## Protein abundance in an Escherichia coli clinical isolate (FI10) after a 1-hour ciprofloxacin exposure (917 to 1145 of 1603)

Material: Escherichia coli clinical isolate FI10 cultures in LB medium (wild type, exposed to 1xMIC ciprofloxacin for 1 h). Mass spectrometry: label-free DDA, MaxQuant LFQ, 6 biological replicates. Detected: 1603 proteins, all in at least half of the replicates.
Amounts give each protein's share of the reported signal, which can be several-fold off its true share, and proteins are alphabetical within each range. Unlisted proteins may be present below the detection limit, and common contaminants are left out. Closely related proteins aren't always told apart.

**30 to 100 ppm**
- adeD (Adenine deaminase)
- ahr (NADPH-dependent aldehyde reductase Ahr)
- alr (Alanine racemase)
- amiB (N-acetylmuramoyl-L-alanine amidase AmiB)
- amn (AMP nucleosidase)
- ansB (L-asparaginase 2)
- arcB (Aerobic respiration two-component sensor histidine kinase ArcB)
- argE (Acetylornithine deacetylase)
- argH (Argininosuccinate lyase)
- arnB (UDP-4-amino-4-deoxy-L-arabinose aminotransferase)
- aroD (Type I 3-dehydroquinate dehydratase)
- aroE (Shikimate dehydrogenase)
- aroH (3-deoxy-7-phosphoheptulonate synthase AroH)
- artP (Arginine ABC transporter ATP-binding protein ArtP)
- bhsA (Multiple stress resistance protein BhsA)
- bolA (Transcriptional regulator BolA)
- clpS (ATP-dependent Clp protease adapter ClpS)
- cmoB (tRNA 5-methoxyuridine(34)/uridine 5-oxyacetic acid(34) synthase CmoB)
- coaA (Type I pantothenate kinase)
- coaD (Pantetheine-phosphate adenylyltransferase)
- cobA (Uroporphyrinogen-III C-methyltransferase)
- cobB (NAD-dependent protein deacylase)
- csdA (Cysteine desulfurase CsdA)
- cspG (Cold shock protein CspG)
- cybC (Cytochrome b562)
- cydC (Cysteine/glutathione ABC transporter ATP-binding protein/permease CydC)
- cysQ (3(2),5-bisphosphate nucleotidase CysQ)
- dbpA (ATP-dependent RNA helicase DbpA)
- dcyD (D-cysteine desulfhydrase)
- dedD (Cell division protein DedD)
- dhaK (Dihydroxyacetone kinase subunit DhaK)
- dhaL (Dihydroxyacetone kinase ADP-binding subunit DhaL)
- dinD (DNA damage-inducible protein D)
- dnaE (DNA polymerase III subunit alpha)
- dnaT (Primosomal protein DnaT)
- dsbG (Thiol:disulfide interchange protein DsbG)
- entB (Enterobactin biosynthesis bifunctional isochorismatase/aryl carrier protein EntB)
- FAZ83_00080 (Alanine transaminase)
- FAZ83_01035 (Histidine phosphatase family protein)
- FAZ83_01045 (Uncharacterized protein)
- FAZ83_01050 (Nicotinamide mononucleotide deamidase-related protein YfaY)
- FAZ83_01265 (Periplasmic nitrate reductase subunit alpha)
- FAZ83_01420 (GTP-binding protein)
- FAZ83_01675 (DUF1456 family protein)
- FAZ83_01905 (VOC family protein)
- FAZ83_02115 (MCE family protein)
- FAZ83_02125 (GAF domain-containing protein)
- FAZ83_02450 (DeoR/GlpR transcriptional regulator)
- FAZ83_02750 (Glutathione peroxidase)
- FAZ83_03930 (YgiQ family radical SAM protein)
- FAZ83_04020 (ADP-ribose pyrophosphatase)
- FAZ83_04030 (DUF1190 family protein)
- FAZ83_04120 (SH3 domain-containing protein)
- FAZ83_04595 (N-acetyltransferase)
- FAZ83_05025 (Ribonuclease G)
- FAZ83_05255 (HAAAP family serine/threonine permease)
- FAZ83_05415 (Pitrilysin)
- FAZ83_06135 (YqgE/AlgH family protein)
- FAZ83_06165 (XTP/dITP diphosphatase)
- FAZ83_06190 (DUF469 domain-containing protein)
- FAZ83_06610 (DUF3461 family protein)
- FAZ83_06830 (UPF0231 family protein)
- FAZ83_07480 (ArsC family reductase)
- FAZ83_07505 (Neutral zinc metallopeptidase)
- FAZ83_08375 (C-lysozyme inhibitor)
- FAZ83_09575 (PhnA family protein)
- FAZ83_09730 (Transcriptional regulator)
- FAZ83_09745 (Anaerobic C4-dicarboxylate transporter)
- FAZ83_09900 (Asparagine synthase B)
- FAZ83_10845 (HTH-type transcriptional regulator GntR)
- FAZ83_10930 (DeoR/GlpR family transcriptional regulator)
- FAZ83_11055 (GMP/IMP nucleotidase)
- FAZ83_11230 (Aspartate aminotransferase family protein)
- FAZ83_11300 (Transcriptional regulator)
- FAZ83_11560 (Glutamate decarboxylase)
- FAZ83_12125 (CoA-binding protein)
- FAZ83_12365 (Protein YcaR)
- FAZ83_12485 (Replication-associated recombination protein A)
- FAZ83_12985 (DUF2501 domain-containing protein)
- FAZ83_13790 (Succinate-semialdehyde dehydrogenase)
- FAZ83_14160 (Acetolactate synthase 2 catalytic subunit)
- FAZ83_15175 (Arginine ABC transporter substrate-binding protein)
- FAZ83_15230 (GrxA family glutaredoxin)
- FAZ83_15285 (Glutathione S-transferase family protein)
- FAZ83_15415 (Transcriptional regulator MntR)
- FAZ83_15930 (HlyC/CorC family transporter)
- FAZ83_15950 (Gamma-glutamylcyclotransferase)
- FAZ83_16845 (Uncharacterized protein)
- FAZ83_16930 (DNA polymerase III subunit gamma/tau)
- FAZ83_17400 (UDP-glucose 6-dehydrogenase)
- FAZ83_18675 (DUF1454 family protein)
- FAZ83_18695 (Ferredoxin--NADP(+) reductase)
- FAZ83_19295 (Glycosyltransferase family 1 protein)
- FAZ83_20090 (DeoR/GlpR transcriptional regulator)
- FAZ83_20305 (Peptide ABC transporter substrate-binding protein)
- FAZ83_20890 (Thymidine kinase)
- FAZ83_20950 (YciI family protein)
- FAZ83_21445 (Bifunctional ADP-dependent NAD(P)H-hydrate dehydratase/NAD(P)H-hydrate epimerase)
- FAZ83_22495 (DUF1471 domain-containing protein)
- FAZ83_23445 (TonB-dependent receptor)
- fdxH (Formate dehydrogenase subunit beta)
- ftsI (Peptidoglycan D,D-transpeptidase FtsI)
- ftsN (Cell division protein FtsN)
- ftsP (Cell division protein FtsP)
- ftsX (Cell division protein FtsX)
- galK (Galactokinase)
- galT (Galactose-1-phosphate uridylyltransferase)
- gldA (Bifunctional L-1,2-propanediol dehydrogenase/glycerol dehydrogenase)
- gloC (Hydroxyacylglutathione hydrolase GloC)
- gltB (Glutamate synthase large subunit)
- gmhB (D-glycero-beta-D-manno-heptose 1,7-bisphosphate 7-phosphatase)
- gstA (Glutathione transferase GstA)
- gutQ (Arabinose-5-phosphate isomerase GutQ)
- hdhA (7-alpha-hydroxysteroid dehydrogenase)
- hemG (Menaquinone-dependent protoporphyrinogen IX dehydrogenase)
- hflD (High frequency lysogenization protein HflD)
- hisC (Histidinol-phosphate transaminase)
- hisD (Histidinol dehydrogenase)
- hslJ (Heat shock protein HslJ)
- hxpA (Hexitol phosphatase HpxA)
- hybC (Hydrogenase 2 large subunit)
- ibaG (BolA family iron metabolism protein IbaG)
- iclR (Glyoxylate bypass operon transcriptional repressor IclR)
- iscX (Fe-S cluster assembly protein IscX)
- ispC (1-deoxy-D-xylulose-5-phosphate reductoisomerase)
- katE (Catalase HPII)
- kbp (Potassium binding protein Kbp)
- lamB (Maltoporin LamB)
- lolD (Lipoprotein-releasing ABC transporter ATP-binding protein LolD)
- lptG (LPS export ABC transporter permease LptG)
- lpxB (Lipid-A-disaccharide synthase)
- lpxT (Kdo(2)-lipid A phosphotransferase)
- lysC (Lysine-sensitive aspartokinase 3)
- mazG (Nucleoside triphosphate pyrophosphohydrolase)
- menC (O-succinylbenzoate synthase)
- metB (Cystathionine gamma-synthase)
- metJ (Met regulon transcriptional regulator MetJ)
- metN (Methionine ABC transporter ATP-binding protein MetN)
- mgsA (Methylglyoxal synthase)
- mltB (Lytic murein transglycosylase B)
- moaB (Molybdenum cofactor biosynthesis protein B)
- moaE (Molybdopterin synthase catalytic subunit MoaE)
- mreC (Rod shape-determining protein MreC)
- msbB (Lauroyl-Kdo(2)-lipid IV(A) myristoyltransferase)
- mscK (Mechanosensitive channel MscK)
- mscL (Large-conductance mechanosensitive channel protein MscL)
- murB (UDP-N-acetylmuramate dehydrogenase)
- murD (UDP-N-acetylmuramoylalanine--D-glutamate ligase)
- murI (Glutamate racemase)
- nagC (DNA-binding transcriptional regulator NagC)
- narK (Nitrate transporter NarK)
- nfeF (NADPH-dependent ferric chelate reductase)
- nikA (Nickel ABC transporter, nickel/metallophore periplasmic binding protein)
- nlpD (Murein hydrolase activator NlpD)
- nrdR (Transcriptional regulator NrdR)
- nudJ (Phosphatase NudJ)
- nuoA (NADH-quinone oxidoreductase subunit NuoA)
- opgB (Phosphatidylglycerol--membrane-oligosaccharide glycerophosphotransferase)
- panD (Aspartate 1-decarboxylase)
- pdxK (Pyridoxine/pyridoxal/pyridoxamine kinase)
- pheA (Bifunctional chorismate mutase/prephenate dehydratase)
- phoU (Phosphate signaling complex protein PhoU)
- pldA (Phospholipase A)
- poxB (Ubiquinone-dependent pyruvate dehydrogenase)
- ppk1 (Polyphosphate kinase 1)
- ppsR (Posphoenolpyruvate synthetase regulatory kinase/phosphorylase PpsR)
- ppx (Exopolyphosphatase)
- pqiC (Membrane integrity-associated transporter subunit PqiC)
- proP (Glycine betaine/L-proline transporter ProP)
- pstB (Phosphate ABC transporter ATP-binding protein PstB)
- ptsN (PTS IIA-like nitrogen regulatory protein PtsN)
- purD (Phosphoribosylamine--glycine ligase)
- purF (Amidophosphoribosyltransferase)
- purH (Bifunctional phosphoribosylaminoimidazolecarboxamide formyltransferase/IMP cyclohydrolase)
- radA (DNA repair protein RadA)
- rapZ (RNase adapter RapZ)
- rcnB (Ni(II)/Co(II) efflux transporter accessory subunit RcnB)
- recJ (Single-stranded-DNA-specific exonuclease RecJ)
- recR (Recombination protein RecR)
- rffM (Lipopolysaccharide N-acetylmannosaminouronosyltransferase)
- ribA (GTP cyclohydrolase II)
- rihA (Pyrimidine-specific ribonucleoside hydrolase RihA)
- rlhA (23S rRNA 5-hydroxycytidine C2501 synthase)
- rlmH (23S rRNA (Pseudouridine(1915)-N(3))-methyltransferase RlmH)
- rmuC (DNA recombination protein RmuC)
- rpoE (RNA polymerase sigma factor RpoE)
- rseB (Sigma-E factor regulatory protein RseB)
- rseP (Sigma E protease regulator RseP)
- rsxC (Ion-translocating oxidoreductase complex subunit C)
- selO (Protein adenylyltransferase SelO)
- slyA (Transcriptional regulator SlyA)
- spoT (Bifunctional GTP diphosphokinase/guanosine-3,5-bis pyrophosphate 3-pyrophosphohydrolase)
- sseA (3-mercaptopyruvate sulfurtransferase)
- sufA (Fe-S cluster assembly scaffold SufA)
- sufS (Cysteine desulfurase SufS)
- tatB (Sec-independent protein translocase subunit TatB)
- tcdA (tRNA cyclic N6-threonylcarbamoyladenosine(37) synthase TcdA)
- tesB (Acyl-CoA thioesterase II)
- thiB (Thiamine ABC transporter substrate binding subunit)
- thrA (Bifunctional aspartate kinase/homoserine dehydrogenase I)
- tolR (Colicin uptake protein TolR)
- trmD (tRNA (Guanosine(37)-N1)-methyltransferase TrmD)
- trmL (tRNA (Uridine(34)/cytosine(34)/5-carboxymethylaminomethyluridine(34)-2-O)-methyltransferase TrmL)
- trpA (Tryptophan synthase alpha chain)
- trpB (Tryptophan synthase subunit beta)
- trxC (Thioredoxin TrxC)
- tsaB (tRNA (Adenosine(37)-N6)-threonylcarbamoyltransferase complex dimerization subunit type 1 TsaB)
- tsaE (tRNA (Adenosine(37)-N6)-threonylcarbamoyltransferase complex ATPase subunit type 1 TsaE)
- ubiJ (Ubiquinone biosynthesis protein UbiJ)
- ucpA (SDR family oxidoreductase UcpA)
- umuD (Translesion error-prone DNA polymerase V autoproteolytic subunit)
- uxuA (Mannonate dehydratase)
- xseB (Exodeoxyribonuclease VII small subunit)
- yahK (NADPH-dependent aldehyde reductase YahK)
- ybcJ (Ribosome-associated protein YbcJ)
- ygfB (UPF0149 family protein YgfB)
- yggS (Pyridoxal phosphate homeostasis protein)
- yigB (5-amino-6-(5-phospho-D-ribitylamino)uracil phosphatase YigB)
- yobA (CopC domain-containing protein YobA)
- yqaB (Fructose-1-phosphate/6-phosphogluconate phosphatase)
- ytfE (Iron-sulfur cluster repair protein YtfE)
- zapA (Cell division protein ZapA)
- zur (Zinc uptake transcriptional repressor Zur)

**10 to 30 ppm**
- cbpA (Curved DNA-binding protein)
- FAZ83_02090 (DUF2511 domain-containing protein)
- FAZ83_08950 (DUF2058 domain-containing protein)
- FAZ83_25100 (FadR family transcriptional regulator)
- nanR (Transcriptional regulator NanR)
- yeaK (Mischarged aminoacyl-tRNA deacylase)